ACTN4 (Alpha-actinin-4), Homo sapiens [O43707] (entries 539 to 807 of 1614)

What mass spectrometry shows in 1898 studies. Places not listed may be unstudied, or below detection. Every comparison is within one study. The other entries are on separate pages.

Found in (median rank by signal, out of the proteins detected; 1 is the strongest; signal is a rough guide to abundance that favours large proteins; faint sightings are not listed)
- OVSAHO cells — no. 130 of 5000 (1 study)
- monocytes (Homo sapiens with Zika virus) — no. 100 of 2800 (1 study)
- MSTO-211H spheroids — no. 36 of 360 (1 study)
- liver — no. 130 of 4700 (21 studies, middle half 83 to 320)
- blood neutrophils — no. 120 of 3800 (9 studies, middle half 97 to 230)
- NB4 cells — no. 130 of 4900 (2 studies, 71 to 190)
- CD8+ CAR-T cells — no. 150 of 6400 (1 study)
- H460 cells — no. 130 of 4800 (2 studies, 130 to 140)
- DU145 cells — no. 150 of 6200 (2 studies, 56 to 250)
- decidua — no. 85 of 1900 (1 study)
- gingival fibroblasts (Homo sapiens with Human alphaherpesvirus 1) — no. 140 of 5200 (1 study)
- endometrial stromal cells — no. 70 of 1300 (1 study)
- thyroid gland — no. 120 of 4000 (3 studies, 23 to 220)
- breast — no. 100 of 2600 (5 studies, 55 to 610)
- LS174T cells — no. 140 of 4700 (2 studies, 22 to 250)
- alveoli — no. 75 of 1400 (1 study)
- IMR-90 cells — no. 170 of 7500 (1 study)
- intestine — no. 98 of 2400 (2 studies, 22 to 170)
- conventional CD4+ T cells — no. 110 of 3000 (1 study)
- patient-derived glioblastoma cells — no. 130 of 4100 (1 study)
- AML cells — no. 150 of 5800 (4 studies, 31 to 480)
- colon submucosa/wall — no. 110 of 3000 (1 study)
- brainstem organoids — no. 110 of 3000 (1 study)
- 293T cells — no. 150 of 5400 (2 studies, 100 to 200)
- bone marrow leukemic blasts — no. 95 of 2200 (1 study)
- colorectal adenoma — no. 150 of 5200 (2 studies, 88 to 210)
- pelvis — no. 150 of 5400 (1 study)
- hepatic progenitor cells — no. 120 of 3400 (1 study)
- induced pluripotent stem cells — no. 170 of 7000 (20 studies, middle half 98 to 480)
- cervix — no. 44 of 460 (1 study)
- THP-1 macrophages (Homo sapiens with Vaccinia virus) — no. 180 of 7200 (1 study)
- embryonic stem cells — no. 170 of 7100 (6 studies, 77 to 660)
- midbrain organoids — no. 140 of 4400 (2 studies, 120 to 150)
- endothelial cells — no. 110 of 2700 (2 studies, 16 to 200)
- lung airway cells — no. 81 of 1500 (1 study)
- NIH:OVCAR-3 cells — no. 150 of 4900 (1 study)
- kidney organoids — no. 130 of 3800 (2 studies, 85 to 180)
- meninges — no. 110 of 2800 (2 studies, 40 to 180)
- alveolar type 2 epithelial cells — no. 110 of 2600 (1 study)
- LNCaP-abl cells — no. 92 of 1900 (1 study)
- type 2 skeletal muscle fibers — no. 93 of 1900 (1 study)
- monocytes — no. 120 of 2900 (4 studies, 60 to 160)
- THP-1 macrophages — no. 150 of 4800 (11 studies, middle half 94 to 180)
- uterosacral ligament — no. 64 of 870 (1 study)
- KYSE-270 cells — no. 200 of 8300 (1 study)
- sural nerve — no. 66 of 920 (1 study)
- tear fluid and conjunctival cells — no. 72 of 1100 (1 study)
- lymphoma cell lines — no. 210 of 9100 (1 study)
- T cells — no. 130 of 3700 (7 studies, 74 to 380)
- hepatocytes — no. 130 of 3500 (7 studies, 110 to 310)
- blood outgrowth endothelial cells — no. 200 of 8300 (1 study)
- NCI-H2030 cells — no. 170 of 5600 (2 studies, 36 to 300)
- gingival crevicular fluid (Homo sapiens with microbial community) — no. 110 of 2500 (1 study)
- UMRC-2 cells — no. 110 of 2400 (1 study)
- 2102Ep cells — no. 130 of 3200 (1 study)
- HLE-B3 cells — no. 150 of 4600 (1 study)
- pancreatic stroma — no. 100 of 2000 (1 study)
- meningioma — no. 74 of 1100 (3 studies, 34 to 160)
- microglia — no. 200 of 7200 (1 study)
- type 1 skeletal muscle fibers — no. 100 of 1900 (1 study)
- nasal secretions — no. 86 of 1400 (1 study)
- T24 cells — no. 150 of 4400 (4 studies, 20 to 670)
- gingival crevicular fluid — no. 69 of 880 (1 study)
- skin tumor — no. 140 of 3500 (2 studies, 120 to 150)
- glioblastoma cells — no. 140 of 3600 (7 studies, 21 to 370)
- 293T cells (Homo sapiens with Severe acute respiratory syndrome coronavirus 2) — no. 200 of 7600 (1 study)
- cardiac endothelial cells — no. 210 of 8400 (1 study)
- macrophages — no. 140 of 3600 (2 studies, 83 to 200)
- HEK293 cells — no. 170 of 5400 (51 studies, middle half 56 to 320)
- pluripotent stem cell-derived neurons — no. 150 of 4100 (1 study)
- CHLA-266 cells — no. 120 of 2700 (1 study)
- iPSC-derived endothelial cells — no. 200 of 6700 (1 study)
- MM.1S cells — no. 180 of 5400 (7 studies, 31 to 330)
- SK-MEL-2 cells — no. 190 of 6600 (1 study)
- left atrium — no. 180 of 5300 (1 study)
- SK-BR-3 cells — no. 180 of 5600 (3 studies, 170 to 200)
- AML blasts — no. 180 of 5800 (2 studies, 68 to 300)
- mural thrombus — no. 100 of 1700 (1 study)
- K562 cells — no. 190 of 5900 (24 studies, middle half 87 to 320)
- VL-17A cells — no. 190 of 6100 (1 study)
- hepatocyte spheroids — no. 140 of 3200 (3 studies, 80 to 140)
- leukocytes — no. 73 of 880 (1 study)
- HEK293T cells (Homo sapiens with Human immunodeficiency virus 1) — no. 70 of 800 (1 study)
- kidney endothelial cells — no. 230 of 8500 (1 study)
- 3D bone model — no. 140 of 3300 (1 study)
- endometrial organoids — no. 81 of 1100 (1 study)
- iPSC-derived neural cells — no. 230 of 8300 (1 study)
- cardiac organoids — no. 180 of 5200 (2 studies, 82 to 280)
- glioblastoma tumor — no. 140 of 3100 (1 study)
- coronary artery — no. 75 of 880 (1 study)
- thrombus — no. 110 of 1800 (2 studies, 95 to 120)
- left atrial appendage — no. 120 of 2200 (1 study)
- lung endothelial cells — no. 240 of 8500 (1 study)
- seminal vesicle — no. 110 of 1800 (1 study)
- monocyte-derived macrophages — no. 150 of 3400 (11 studies, middle half 80 to 380)
- OMM2.3 cells — no. 150 of 3300 (1 study)
- JJN-3 cells — no. 240 of 8400 (1 study)
- Flp-In 293 cells — no. 230 of 7700 (1 study)
- epidermis of skin equivalent — no. 160 of 3700 (1 study)
- brain endothelial cells — no. 240 of 8500 (1 study)
- prostate — no. 130 of 2500 (5 studies, 62 to 160)
- liver endothelial cells — no. 240 of 8400 (1 study)
- HMy2.C1R cells — no. 230 of 7700 (1 study)
- HFF cells infected with parasites (Toxoplasma gondii with Homo sapiens) — no. 170 of 4000 (1 study)
- duodenum — no. 96 of 1300 (2 studies, 82 to 110)
- small intestine epithelium — no. 78 of 890 (1 study)
- ovary — no. 160 of 3600 (2 studies, 140 to 170)
- 1411H cells — no. 120 of 2100 (1 study)
- germinal vesicle oocytes — no. 210 of 6000 (1 study)
- buccal epithelial cells — no. 56 of 440 (1 study)
- MV4-11 cells — no. 210 of 6300 (6 studies, 29 to 520)
- 22Rv1 cells — no. 190 of 5100 (9 studies, middle half 71 to 220)
- BPH1 cells — no. 110 of 1600 (1 study)
- A431 cells — no. 210 of 6200 (4 studies, 71 to 450)
- cortical organoids — no. 190 of 4800 (5 studies, 40 to 250)
- T47D cells — no. 180 of 4300 (8 studies, middle half 99 to 260)
- lymph node — no. 120 of 2000 (1 study)
- mobilized peripheral blood CD34+ cells — no. 250 of 8300 (1 study)
- tonsil — no. 160 of 3600 (2 studies, 140 to 190)
- choroid plexus organoids — no. 220 of 6300 (1 study)
- dental pulp — no. 82 of 870 (1 study)
- NB1 cells — no. 250 of 8300 (2 studies, 120 to 380)
- pelvis bone marrow — no. 210 of 5500 (1 study)
- fibroblastic foci — no. 120 of 2000 (2 studies, 48 to 200)
- prostate cancer cells — no. 190 of 4500 (4 studies, 180 to 380)
- teratoma — no. 160 of 3400 (1 study)
- dorsolateral prefrontal cortex — no. 150 of 2800 (1 study)
- saliva (microbial community with Homo sapiens) — no. 100 of 1200 (2 studies, 84 to 120)
- HEL cells — no. 210 of 5500 (1 study)
- iPSC-derived cardioids — no. 190 of 4600 (1 study)
- skull bone marrow — no. 190 of 4300 (1 study)
- pheochromocytoma cells — no. 170 of 3600 (1 study)
- hematopoietic stem cells — no. 170 of 3500 (1 study)
- OPM-2 cells — no. 260 of 8100 (1 study)
- cerebral organoids — no. 220 of 5400 (9 studies, middle half 190 to 370)
- JHOC-5 cells — no. 240 of 6900 (2 studies, 94 to 400)
- DAOY cells — no. 230 of 5900 (2 studies, 120 to 340)
- HEK293T cells (Homo sapiens with Human immunodeficiency virus 2) — no. 85 of 820 (1 study)
- MKN45 cells — no. 150 of 2400 (1 study)
- Huh7 xenograft tumor (Homo sapiens with Mus musculus) — no. 200 of 4400 (1 study)
- occipital cortex — no. 190 of 3800 (1 study)
- K029A cells — no. 250 of 6600 (1 study)
- HEK293T cells — no. 210 of 4500 (49 studies, middle half 120 to 340)
- trigeminal ganglion — no. 150 of 2300 (1 study)
- muscle-tendon tissue — no. 170 of 3000 (1 study)
- neuroepithelial stem cells — no. 180 of 3200 (1 study)
- 2-cell embryo — no. 240 of 6100 (1 study)
- left ventricle — no. 220 of 5000 (3 studies, 39 to 410)
- temporal lobe — no. 190 of 3800 (1 study)
- SaOS-2 cells — no. 260 of 7000 (1 study)
- stem cell-derived islets — no. 220 of 4700 (1 study)
- iPSC-derived skeletal muscle cells — no. 110 of 1200 (1 study)
- VCaP cells — no. 250 of 6300 (2 studies, 85 to 420)
- CHP-212 cells — no. 140 of 1900 (1 study)
- skull — no. 210 of 4200 (2 studies, 170 to 250)
- CD4+ CAR-T cells — no. 230 of 5100 (1 study)
- iPSC-derived cardiomyocytes — no. 220 of 4600 (8 studies, middle half 190 to 280)
- temporal artery — no. 220 of 4200 (1 study)
- umbilical cord blood — no. 160 of 2200 (1 study)
- C1R cells — no. 160 of 2200 (1 study)
- bile duct — no. 180 of 2800 (2 studies, 170 to 180)
- CaOV3 cells — no. 240 of 5000 (1 study)
- HK-2 cells — no. 230 of 4600 (2 studies, 92 to 370)
- gastric tumor stroma — no. 130 of 1500 (1 study)
- right atrium — no. 250 of 5200 (2 studies, 210 to 280)
- bronchoalveolar lavage fluid — no. 150 of 1800 (5 studies, 120 to 240)
- tumor interstitial fluid — no. 130 of 1400 (2 studies, 58 to 200)
- MOLM-13 cells — no. 240 of 4800 (4 studies, 32 to 310)
- Huh1 cells — no. 270 of 5900 (2 studies, 77 to 460)
- Ramos cells — no. 240 of 4500 (5 studies, 160 to 380)
- embryo — no. 120 of 1200 (1 study)
- occipital artery — no. 230 of 4200 (1 study)
- iPSC-derived neuronal cells — no. 310 of 7600 (1 study)
- OCI-AML3 cells — no. 230 of 4300 (3 studies, 32 to 490)
- iPSC-derived macrophages — no. 240 of 4500 (4 studies, 120 to 840)
- neural stem cell spheroids — no. 180 of 2600 (1 study)
- retina — no. 230 of 4100 (2 studies, 200 to 260)
- IGROV1 cells — no. 260 of 5200 (1 study)
- bone marrow reticulocytes — no. 150 of 1700 (1 study)
- AMO-1 cells — no. 220 of 3900 (2 studies, 200 to 260)
- LP-1 cells — no. 330 of 8100 (1 study)
- MNT-1 cells — no. 270 of 5800 (2 studies, 220 to 320)
- vertebra bone marrow — no. 270 of 5400 (1 study)
- blastocyst — no. 280 of 5800 (1 study)
- dermal interstitial fluid — no. 130 of 1300 (1 study)
- NT2-D1 cells — no. 260 of 4800 (1 study)
- entorhinal cortex — no. 260 of 4800 (1 study)
- thyroid — no. 160 of 1900 (3 studies, 88 to 170)
- iPSC-derived microglia — no. 260 of 4800 (4 studies, 15 to 300)
- parietal cortex — no. 230 of 3700 (1 study)
- kidney tubules — no. 270 of 5000 (1 study)
- T-ALL cells — no. 270 of 4800 (2 studies, 170 to 370)
- CD4+ T cells — no. 200 of 2700 (5 studies, 71 to 1800)
- C-33 A cells — no. 140 of 1400 (1 study)
- arterial media — no. 100 of 670 (1 study)
- lung alveoli — no. 160 of 1700 (1 study)
- inner limiting membrane — no. 100 of 670 (1 study)
- tear fluid — no. 180 of 2100 (8 studies, middle half 140 to 220)
- mammary gland — no. 120 of 950 (1 study)
- HepaRG cells — no. 190 of 2200 (3 studies, 80 to 240)
- medulloblastoma — no. 350 of 7700 (2 studies, 180 to 530)
- hippocampal graft (Homo sapiens with Mus musculus) — no. 350 of 7600 (1 study)
- breast lobules — no. 120 of 900 (1 study)
- HAP1 cells — no. 350 of 7000 (10 studies, middle half 270 to 450)
- lymph node perfusate — no. 160 of 1500 (1 study)
- lung adenocarcinoma cells — no. 320 of 5600 (3 studies, 270 to 440)
- OV81.2 cells — no. 360 of 7200 (1 study)
- brain — no. 280 of 4300 (6 studies, 130 to 580)
- iPSC-derived podocytes — no. 250 of 3400 (1 study)
- melanoma tumor — no. 220 of 2700 (1 study)
- LGG275 astrocytoma cells — no. 310 of 5300 (1 study)
- circulating osteoprogenitor cells — no. 230 of 2900 (1 study)
- HEK293A cells — no. 280 of 4400 (1 study)
- RPMI-8226 cells — no. 300 of 4900 (3 studies, 150 to 810)
- naive B cells — no. 250 of 3300 (2 studies, 100 to 400)
- JeKo-1 cells — no. 320 of 5500 (1 study)
- cardiac microtissue — no. 250 of 3300 (1 study)
- MOLT-4 cells — no. 320 of 5600 (2 studies, 320 to 330)
- LUHMES cells — no. 300 of 4700 (2 studies, 270 to 330)
- saliva — no. 100 of 530 (14 studies, middle half 75 to 160)
- tumor-associated macrophages — no. 300 of 4700 (2 studies, 140 to 460)
- diffuse intrinsic pontine glioma cells — no. 230 of 2600 (1 study)
- SH-SY5Y cells — no. 380 of 7100 (15 studies, middle half 290 to 540)
- CHME3 cells — no. 280 of 3800 (1 study)
- OCI cells — no. 240 of 2900 (1 study)
- heart — no. 260 of 3500 (4 studies, 120 to 1100)
- Huh7 cells (Homo sapiens with Zika virus) — no. 190 of 1800 (1 study)
- aortic smooth muscle cells — no. 330 of 5300 (1 study)
- adipocytes — no. 280 of 3700 (2 studies, 100 to 460)
- ES-2 cells — no. 320 of 4800 (1 study)
- OMM2.5 cells — no. 270 of 3400 (1 study)
- outer annulus fibrosus — no. 180 of 1500 (1 study)
- subcutaneous adipose tissue — no. 260 of 3100 (4 studies, 53 to 440)
- jaw bone — no. 64 of 190 (1 study)
- NUGC-4 cells — no. 230 of 2300 (1 study)
- HCT-15 cells — no. 360 of 5900 (2 studies, 160 to 560)
- wound fluid — no. 130 of 750 (1 study)
- iPSC-derived neurons — no. 390 of 6800 (6 studies, 150 to 670)
- MO3.13 cells — no. 200 of 1700 (4 studies, 77 to 780)
- stratum corneum — no. 280 of 3500 (1 study)
- brain capillary — no. 95 of 390 (1 study)
- cerebellum — no. 300 of 3700 (5 studies, 160 to 1000)
- lung microvascular endothelial cells — no. 330 of 4600 (1 study)
- blood platelets — no. 250 of 2600 (4 studies, 76 to 340)
- aortic valve — no. 310 of 3800 (1 study)
- Huh7 cells (Homo sapiens with Poliovirus) — no. 210 of 1800 (1 study)
- myocardium — no. 260 of 2800 (1 study)
- hESC-derived organoids — no. 430 of 7200 (1 study)
- H292 cells — no. 210 of 1700 (1 study)
- frontal cortex — no. 300 of 3500 (6 studies, 94 to 580)
- D283 Med cells — no. 500 of 9600 (1 study)
- HD-MB03 cells — no. 340 of 4300 (2 studies, 220 to 450)
- bile — no. 230 of 2000 (2 studies, 180 to 280)
- OCI-AML2 cells — no. 370 of 5200 (2 studies, 47 to 700)
- monocyte-derived mature dendritic cells — no. 320 of 3900 (1 study)
- sonicate fluid — no. 230 of 1900 (2 studies, 220 to 230)
- iPSC-derived cardiomyocyte differentiation culture — no. 350 of 4400 (1 study)
- chronic lymphocytic leukemia cells — no. 330 of 3800 (3 studies, 92 to 340)
- iPSC-derived midbrain progenitor cells — no. 440 of 6700 (1 study)
- neural stem cells — no. 490 of 8400 (2 studies, 190 to 790)
- Jurkat cells — no. 380 of 5000 (18 studies, middle half 190 to 650)
- heart left ventricle — no. 340 of 4000 (4 studies, 200 to 750)
- neural progenitor cells — no. 410 of 5700 (5 studies, 52 to 1100)
- NLF cells — no. 330 of 3600 (1 study)
- testis — no. 340 of 3900 (2 studies, 46 to 640)
- neuroblastoma cells — no. 220 of 1600 (3 studies, 34 to 650)
- KCNR cells — no. 520 of 8700 (1 study)
- amniotic fluid cells — no. 240 of 1800 (3 studies, 71 to 350)
- cortical neurons — no. 260 of 2200 (1 study)